## Enoyl-CoA hydratase (HADHA), Oryctolagus cuniculus [A0A5F9CNV6]

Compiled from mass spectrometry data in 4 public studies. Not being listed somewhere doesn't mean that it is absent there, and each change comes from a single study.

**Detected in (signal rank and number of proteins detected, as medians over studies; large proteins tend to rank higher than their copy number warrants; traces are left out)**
  heart left ventricle [no. 35 of 4300 (1 study)]
  liver [no. 62 of 800 (3 studies, 56 to 190)]
  liver (Oryctolagus cuniculus with Rabbit haemorrhagic disease virus) [no. 93 of 1200 (1 study)]